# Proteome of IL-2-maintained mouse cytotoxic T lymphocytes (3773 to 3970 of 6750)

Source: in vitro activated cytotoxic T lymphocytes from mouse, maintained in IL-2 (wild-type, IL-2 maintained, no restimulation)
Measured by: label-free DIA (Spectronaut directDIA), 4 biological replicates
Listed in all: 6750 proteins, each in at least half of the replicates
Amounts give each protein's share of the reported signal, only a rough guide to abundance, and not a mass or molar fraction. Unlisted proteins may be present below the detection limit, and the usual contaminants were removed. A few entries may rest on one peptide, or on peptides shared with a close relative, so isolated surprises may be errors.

| Symbol | Accession | Protein name | Amount (ppm) | Seen in |
| --- | --- | --- | --- | --- |
| Tbc1d10a | P58802 | TBC1 domain family member 10A | 9.9 | 4/4 |
| Rhot1 | Q8BG51 | Mitochondrial Rho GTPase 1 | 9.9 | 4/4 |
| Alg2 | Q9DBE8 | Alpha-1,3/1,6-mannosyltransferase ALG2 | 9.9 | 4/4 |
| Elp4 | Q9ER73 | Elongator complex protein 4 | 9.9 | 4/4 |
| Gipc1 | Q9Z0G0 | PDZ domain-containing protein GIPC1 | 9.9 | 4/4 |
| Ercc4 | Q9QZD4 | DNA repair endonuclease XPF | 9.9 | 4/4 |
| Parp4 | E9PYK3 | Protein mono-ADP-ribosyltransferase PARP4 | 9.9 | 4/4 |
| Dmap1 | Q9JI44 | DNA methyltransferase 1-associated protein 1 | 9.9 | 4/4 |
| Fads1 | Q920L1 | Acyl-CoA (8-3)-desaturase | 9.8 | 4/4 |
| Pus7l | Q8CE46 | Pseudouridylate synthase PUS7L | 9.8 | 4/4 |
| Vps26c | O35075 | Vacuolar protein sorting-associated protein 26C | 9.8 | 4/4 |
| Diaph3 | Q9Z207 | Protein diaphanous homolog 3 | 9.8 | 4/4 |
| Brd3 | Q8K2F0 | Bromodomain-containing protein 3 | 9.8 | 4/4 |
| Atxn2 | O70305 | Ataxin-2 | 9.8 | 4/4 |
| Ramac | Q9CQY2 | RNA guanine-N7 methyltransferase activating subunit | 9.8 | 4/4 |
| Use1 | Q9CQ56 | Vesicle transport protein USE1 | 9.8 | 4/4 |
| Scarb2 | O35114 | Lysosome membrane protein 2 | 9.8 | 4/4 |
| Emc4 | Q9CZX9 | ER membrane protein complex subunit 4 | 9.7 | 4/4 |
| Mtch1 | Q791T5 | Mitochondrial carrier homolog 1 | 9.7 | 4/4 |
| Lin7c | O88952 | Protein lin-7 homolog C | 9.7 | 4/4 |
| Stxbp3 | Q60770 | Syntaxin-binding protein 3 | 9.7 | 4/4 |
| Taf4 | A0A2I3BPN6 | TATA-box binding protein associated factor 4 | 9.7 | 4/4 |
| Ssbp3 | Q9D032 | Single-stranded DNA-binding protein 3 | 9.7 | 4/4 |
| Tssc4 | Q9JHE7 | U5 small nuclear ribonucleoprotein TSSC4 | 9.7 | 4/4 |
| Q3TQI7 | Q3TQI7 | Splicing factor C9orf78 homolog | 9.6 | 4/4 |
| Vps16 | Q920Q4 | Vacuolar protein sorting-associated protein 16 homolog | 9.6 | 4/4 |
| Prxl2a | Q9CYH2 | Peroxiredoxin-like 2A | 9.6 | 4/4 |
| Rabggtb | P53612 | Geranylgeranyl transferase type-2 subunit beta | 9.6 | 4/4 |
| Bles03 | Q8VD62 | UPF0696 protein C11orf68 homolog | 9.6 | 4/4 |
| Pex11b | Q9Z210 | Peroxisomal membrane protein 11B | 9.6 | 4/4 |
| Ube2a | Q9Z255 | Ubiquitin-conjugating enzyme E2 A | 9.6 | 4/4 |
| Nab2 | Q61127 | NGFI-A-binding protein 2 | 9.6 | 4/4 |
| Phf8 | Q80TJ7 | Histone lysine demethylase PHF8 | 9.6 | 4/4 |
| Rps6kb1 | Q8BSK8 | Ribosomal protein S6 kinase beta-1 | 9.6 | 4/4 |
| Pdcd2 | P46718 | Programmed cell death protein 2 | 9.6 | 4/4 |
| Hoxc8 | P09025 | Homeobox protein Hox-C8 | 9.5 | 4/4 |
| Msi2 | Q920Q6 | RNA-binding protein Musashi homolog 2 | 9.5 | 4/4 |
| C2cd5 | Q7TPS5 | C2 domain-containing protein 5 | 9.5 | 4/4 |
| Cul4a | Q3TCH7 | Cullin-4A | 9.5 | 4/4 |
| Avl9 | Q80U56 | Late secretory pathway protein AVL9 homolog | 9.5 | 4/4 |
| Gmeb1 | Q9JL60 | Glucocorticoid modulatory element-binding protein 1 | 9.5 | 4/4 |
| Serinc3 | Q9QZI9 | Serine incorporator 3 | 9.5 | 4/4 |
| Mrpl44 | Q9CY73 | Large ribosomal subunit protein mL44 | 9.5 | 4/4 |
| Gle1 | Q8R322 | mRNA export factor GLE1 | 9.5 | 4/4 |
| Nit1 | Q8VDK1 | Deaminated glutathione amidase | 9.5 | 4/4 |
| Heatr6 | Q6P1G0 | HEAT repeat-containing protein 6 | 9.5 | 4/4 |
| Ate1 | Q9Z2A5 | Arginyl-tRNA--protein transferase 1 | 9.5 | 4/4 |
| Cyb5r1 | Q9DB73 | NADH-cytochrome b5 reductase 1 | 9.5 | 4/4 |
| Pkn2 | Q8BWW9 | Serine/threonine-protein kinase N2 | 9.5 | 4/4 |
| Entpd1 | P55772 | Ectonucleoside triphosphate diphosphohydrolase 1 | 9.5 | 4/4 |
| Selenos | Q9BCZ4 | Selenoprotein S | 9.5 | 4/4 |
| Cd69 | P37217 | Early activation antigen CD69 | 9.4 | 4/4 |
| Trp53i11 | Q4QQM4 | Tumor protein p53-inducible protein 11 | 9.4 | 4/4 |
| Klhl25 | Q8R2P1 | Kelch-like protein 25 | 9.4 | 4/4 |
| Dph1 | Q5NCQ5 | 2-(3-amino-3-carboxypropyl)histidine synthase subunit 1 | 9.4 | 4/4 |
| Gna11 | P21278 | Guanine nucleotide-binding protein subunit alpha-11 | 9.4 | 4/4 |
| Znf512 | Q69Z99 | Zinc finger protein 512 | 9.4 | 4/4 |
| Rsbn1l | D3Z0K6 | Round spermatid basic protein 1-like | 9.4 | 4/4 |
| Cd37 | Q61470 | Leukocyte antigen CD37 | 9.4 | 4/4 |
| Fah | P35505 | Fumarylacetoacetase | 9.4 | 4/4 |
| Map3k4 | O08648 | Mitogen-activated protein kinase kinase kinase 4 | 9.4 | 4/4 |
| Mrps18b | Q99N84 | Small ribosomal subunit protein mS40 | 9.4 | 4/4 |
| Lonp2 | Q9DBN5 | Lon protease homolog 2, peroxisomal | 9.4 | 4/4 |
| Mff | Q6PCP5 | Mitochondrial fission factor | 9.4 | 4/4 |
| Mrpl10 | Q3TBW2 | Large ribosomal subunit protein uL10m | 9.4 | 4/4 |
| Med15 | Q924H2 | Mediator of RNA polymerase II transcription subunit 15 | 9.4 | 4/4 |
| Rsl24d1 | Q99L28 | Probable ribosome biogenesis protein RLP24 | 9.4 | 4/4 |
| Orc5 | Q9WUV0 | Origin recognition complex subunit 5 | 9.4 | 4/4 |
| Atp6v1f | Q9D1K2 | V-type proton ATPase subunit F | 9.4 | 4/4 |
| Zeb1 | Q64318 | Zinc finger E-box-binding homeobox 1 | 9.4 | 4/4 |
| Klc3 | Q91W40 | Kinesin light chain 3 | 9.3 | 4/4 |
| Phf3 | B2RQG2 | PHD finger protein 3 | 9.3 | 4/4 |
| Rex1bd | Q9CYZ6 | Required for excision 1-B domain-containing protein | 9.3 | 4/4 |
| Tbc1d2b | Q3U0J8 | TBC1 domain family member 2B | 9.3 | 4/4 |
| Rtf2 | Q99K95 | Replication termination factor 2 | 9.3 | 4/4 |
| Vrk3 | Q8K3G5 | Serine/threonine-protein kinase VRK3 | 9.3 | 4/4 |
| Tab1 | Q8CF89 | TGF-beta-activated kinase 1 and MAP3K7-binding protein 1 | 9.3 | 4/4 |
| Vhl | P40338 | von Hippel-Lindau disease tumor suppressor | 9.3 | 4/4 |
| Smg9 | Q9DB90 | Nonsense-mediated mRNA decay factor SMG9 | 9.3 | 4/4 |
| Map1lc3b | Q9CQV6 | Microtubule-associated protein 1 light chain 3 beta | 9.3 | 4/4 |
| Dok1 | P97465 | Docking protein 1 | 9.3 | 4/4 |
| Syf2 | Q9D198 | Pre-mRNA-splicing factor SYF2 | 9.3 | 4/4 |
| Med12 | A2AGH6 | Mediator of RNA polymerase II transcription subunit 12 | 9.3 | 4/4 |
| Rpf1 | Q7TND5 | Ribosome production factor 1 | 9.2 | 4/4 |
| Atg5 | Q99J83 | Autophagy protein 5 | 9.2 | 4/4 |
| Pdhx | Q8BKZ9 | Pyruvate dehydrogenase protein X component, mitochondrial | 9.2 | 4/4 |
| Exoc1 | Q8R3S6 | Exocyst complex component 1 | 9.2 | 4/4 |
| P10404 | P10404 | MLV-related proviral Env polyprotein | 9.2 | 4/4 |
| Setd1a | E9PYH6 | Histone-lysine N-methyltransferase SETD1A | 9.2 | 4/4 |
| Rabif | Q91X96 | Guanine nucleotide exchange factor MSS4 | 9.2 | 4/4 |
| Sf3b5 | Q923D4 | Splicing factor 3B subunit 5 | 9.2 | 4/4 |
| Ccnk | O88874 | Cyclin-K | 9.2 | 4/4 |
| Ubr1 | O70481 | E3 ubiquitin-protein ligase UBR1 | 9.2 | 4/4 |
| Vps39 | Q8R5L3 | Vam6/Vps39-like protein | 9.2 | 4/4 |
| Prkaca | P05132 | cAMP-dependent protein kinase catalytic subunit alpha | 9.2 | 4/4 |
| Abcd1 | P48410 | ATP-binding cassette sub-family D member 1 | 9.2 | 4/4 |
| Riok2 | Q9CQS5 | Serine/threonine-protein kinase RIO2 | 9.2 | 4/4 |
| Hdac4 | Q6NZM9 | Histone deacetylase 4 | 9.1 | 4/4 |
| Fuca1 | Q99LJ1 | Tissue alpha-L-fucosidase | 9.1 | 4/4 |
| Ube2v2 | Q9D2M8 | Ubiquitin-conjugating enzyme E2 variant 2 | 9.1 | 4/4 |
| Itgb3 | O54890 | Integrin beta-3 | 9.1 | 4/4 |
| Tnfaip8l2 | Q9D8Y7 | Tumor necrosis factor alpha-induced protein 8-like protein 2 | 9.1 | 4/4 |
| Gpatch8 | A2A6A1 | G patch domain-containing protein 8 | 9.1 | 4/4 |
| Bcr | Q6PAJ1 | Breakpoint cluster region protein | 9.1 | 4/4 |
| Rps6ka4 | Q9Z2B9 | Ribosomal protein S6 kinase alpha-4 | 9.1 | 4/4 |
| Gtf3c4 | Q8BMQ2 | General transcription factor 3C polypeptide 4 | 9.1 | 4/4 |
| Hjurp | Q6PG16 | Holliday junction recognition protein | 9.1 | 4/4 |
| Bag2 | Q91YN9 | BAG family molecular chaperone regulator 2 | 9.1 | 4/4 |
| Cnpy3 | Q9DAU1 | Protein canopy homolog 3 | 9 | 4/4 |
| Rassf1 | Q99MK9 | Ras association domain-containing protein 1 | 9 | 4/4 |
| Mef2d | Q63943 | Myocyte-specific enhancer factor 2D | 9 | 4/4 |
| Kgd4 | Q9CQX8 | Alpha-ketoglutarate dehydrogenase component 4 | 9 | 4/4 |
| Sfswap | Q3USH5 | Splicing factor, suppressor of white-apricot homolog | 9 | 4/4 |
| Bckdk | O55028 | Branched-chain alpha-ketoacid dehydrogenase kinase | 9 | 4/4 |
| Gns | Q8BFR4 | N-acetylglucosamine-6-sulfatase | 9 | 4/4 |
| Jakmip1 | Q8BVL9 | Janus kinase and microtubule-interacting protein 1 | 9 | 4/4 |
| Atg4b | Q8BGE6 | Cysteine protease ATG4B | 9 | 4/4 |
| Plcb2 | A3KGF7 | 1-phosphatidylinositol 4,5-bisphosphate phosphodiesterase beta-2 | 9 | 4/4 |
| Mcrip1 | Q3UGS4 | Mapk-regulated corepressor-interacting protein 1 | 9 | 4/4 |
| Tmem9b | Q9JJR8 | Transmembrane protein 9B | 9 | 4/4 |
| Cdkn1a | P39689 | Cyclin-dependent kinase inhibitor 1 | 9 | 4/4 |
| Arfrp1 | Q8BXL7 | ADP-ribosylation factor-related protein 1 | 9 | 4/4 |
| Endog | O08600 | Endonuclease G, mitochondrial | 9 | 4/4 |
| Thoc7 | Q7TMY4 | THO complex subunit 7 homolog | 9 | 4/4 |
| Aim2 | Q91VJ1 | Interferon-inducible protein AIM2 | 9 | 4/4 |
| Tprkb | Q8QZZ7 | EKC/KEOPS complex subunit Tprkb | 9 | 4/4 |
| Mtmr9 | Q9Z2D0 | Myotubularin-related protein 9 | 8.9 | 4/4 |
| Znf706 | Q9D115 | Zinc finger protein 706 | 8.9 | 4/4 |
| Kif13b | A0A286YCV9 | Kinesin family member 13B | 8.9 | 4/4 |
| Ldb1 | P70662 | LIM domain-binding protein 1 | 8.9 | 4/4 |
| Arhgap11a | Q80Y19 | Rho GTPase-activating protein 11A | 8.9 | 4/4 |
| Ahsa2 | Q8N9S3 | Activator of 90 kDa heat shock protein ATPase homolog 2 | 8.9 | 4/4 |
| Ovca2 | Q9D7E3 | Esterase OVCA2 | 8.9 | 4/4 |
| Otulin | Q3UCV8 | Ubiquitin thioesterase otulin | 8.9 | 4/4 |
| Riok3 | Q9DBU3 | Serine/threonine-protein kinase RIO3 | 8.9 | 4/4 |
| Mapre2 | Q8R001 | Microtubule-associated protein RP/EB family member 2 | 8.9 | 4/4 |
| Lrch1 | P62046 | Leucine-rich repeat and calponin homology domain-containing protein 1 | 8.9 | 4/4 |
| Kctd12 | Q6WVG3 | BTB/POZ domain-containing protein KCTD12 | 8.9 | 4/4 |
| Hemgn | Q9ERZ0 | Hemogen | 8.9 | 4/4 |
| Gtf2h2 | Q9JIB4 | General transcription factor IIH subunit 2 | 8.8 | 4/4 |
| Inpp1 | P49442 | Inositol polyphosphate 1-phosphatase | 8.8 | 4/4 |
| Rnf181 | Q9CY62 | E3 ubiquitin-protein ligase RNF181 | 8.8 | 4/4 |
| Plcb3 | P51432 | 1-phosphatidylinositol 4,5-bisphosphate phosphodiesterase beta-3 | 8.8 | 4/4 |
| Gk | Q64516 | Glycerol kinase | 8.8 | 4/4 |
| Snapc4 | Q8BP86 | snRNA-activating protein complex subunit 4 | 8.8 | 3/4 |
| Spryd4 | Q91WK1 | SPRY domain-containing protein 4 | 8.8 | 4/4 |
| Trim65 | Q8BFW4 | E3 ubiquitin-protein ligase TRIM65 | 8.8 | 4/4 |
| Mrps15 | Q9DC71 | Small ribosomal subunit protein uS15m | 8.8 | 4/4 |
| Polb | Q8K409 | DNA polymerase beta | 8.8 | 4/4 |
| Atm | Q62388 | Serine-protein kinase ATM | 8.8 | 4/4 |
| Mad2l1bp | Q9DCX1 | MAD2L1-binding protein | 8.8 | 4/4 |
| Trmt61a | Q80XC2 | tRNA (adenine(58)-N(1))-methyltransferase catalytic subunit TRMT61A | 8.8 | 4/4 |
| Med16 | Q6PGF3 | Mediator of RNA polymerase II transcription subunit 16 | 8.8 | 4/4 |
| Med4 | Q9CQA5 | Mediator of RNA polymerase II transcription subunit 4 | 8.8 | 4/4 |
| Mrps31 | Q61733 | Small ribosomal subunit protein mS31 | 8.8 | 4/4 |
| Pnpo | Q91XF0 | Pyridoxine-5'-phosphate oxidase | 8.8 | 4/4 |
| Clk1 | P22518 | Dual specificity protein kinase CLK1 | 8.8 | 4/4 |
| Nedd9 | O35177 | Enhancer of filamentation 1 | 8.8 | 4/4 |
| Anxa3 | O35639 | Annexin A3 | 8.8 | 4/4 |
| Ccdc137 | Q8R0K4 | Coiled-coil domain-containing protein 137 | 8.8 | 4/4 |
| Secisbp2 | Q3U1C4 | Selenocysteine insertion sequence-binding protein 2 | 8.7 | 4/4 |
| Atp5if1 | O35143 | ATPase inhibitor, mitochondrial | 8.7 | 4/4 |
| Nol7 | Q9D7Z3 | U3 small nucleolar RNA-associated protein NOL7 | 8.7 | 4/4 |
| Vps11 | Q91W86 | Vacuolar protein sorting-associated protein 11 homolog | 8.7 | 4/4 |
| Chmp4c | Q9D7F7 | Charged multivesicular body protein 4c | 8.7 | 4/4 |
| Nkrf | Q8BY02 | NF-kappa-B-repressing factor | 8.7 | 4/4 |
| Pcm1 | Q9R0L6 | Pericentriolar material 1 protein | 8.7 | 4/4 |
| Ano10 | Q8BH79 | Anoctamin-10 | 8.7 | 4/4 |
| Cstf2t | Q8C7E9 | Cleavage stimulation factor subunit 2 tau variant | 8.7 | 4/4 |
| Lactb | Q9EP89 | Serine beta-lactamase-like protein LACTB, mitochondrial | 8.7 | 4/4 |
| Vps53 | Q8CCB4 | Vacuolar protein sorting-associated protein 53 homolog | 8.7 | 4/4 |
| Rapgef6 | B2RUJ6 | Rap guanine nucleotide exchange factor (GEF) 6 | 8.7 | 4/4 |
| Pole2 | O54956 | DNA polymerase epsilon subunit 2 | 8.7 | 4/4 |
| Znf326 | O88291 | DBIRD complex subunit ZNF326 | 8.7 | 4/4 |
| Hdgfl3 | Q9JMG7 | Hepatoma-derived growth factor-related protein 3 | 8.7 | 4/4 |
| Kif18b | Q6PFD6 | Kinesin-like protein KIF18B | 8.7 | 4/4 |
| Abca6 | Q8K441 | ATP-binding cassette sub-family A member 6 | 8.7 | 4/4 |
| Tbc1d10b | Q8BHL3 | TBC1 domain family member 10B | 8.6 | 4/4 |
| Max | P28574 | Protein max | 8.6 | 4/4 |
| Golga7 | Q91W53 | Golgin subfamily A member 7 | 8.6 | 4/4 |
| Znf148 | Q61624 | Zinc finger protein 148 | 8.6 | 4/4 |
| Dvl2 | Q60838 | Segment polarity protein dishevelled homolog DVL-2 | 8.6 | 4/4 |
| Ccnd3 | P30282 | G1/S-specific cyclin-D3 | 8.6 | 4/4 |
| Coil | Q5SU73 | Coilin | 8.6 | 4/4 |
| Cgas | Q8C6L5 | Cyclic GMP-AMP synthase | 8.6 | 4/4 |
| Snap23 | O09044 | Synaptosomal-associated protein 23 | 8.6 | 4/4 |
| Cdk13 | Q69ZA1 | Cyclin-dependent kinase 13 | 8.6 | 4/4 |
| Tex30 | Q3TUU5 | Testis-expressed protein 30 | 8.6 | 4/4 |
| Ndrg3 | Q9QYF9 | Protein NDRG3 | 8.6 | 4/4 |
| Man1a1 | P45700 | Mannosyl-oligosaccharide 1,2-alpha-mannosidase IA | 8.6 | 4/4 |
| Cnn3 | Q9DAW9 | Calponin-3 | 8.6 | 4/4 |
| Abcd3 | P55096 | ATP-binding cassette sub-family D member 3 | 8.6 | 4/4 |
| Smyd3 | Q9CWR2 | Histone-lysine N-methyltransferase SMYD3 | 8.5 | 4/4 |
| Dtd1 | Q9DD18 | D-aminoacyl-tRNA deacylase 1 | 8.5 | 4/4 |
| Tmf1 | B9EKI3 | TATA element modulatory factor | 8.5 | 4/4 |
| Gtpbp2 | Q3UJK4 | GTP-binding protein 2 | 8.5 | 4/4 |
| Dync1li2 | Q6PDL0 | Cytoplasmic dynein 1 light intermediate chain 2 | 8.5 | 4/4 |
| Dpy19l1 | A6X919 | Protein C-mannosyl-transferase DPY19L1 | 8.5 | 4/4 |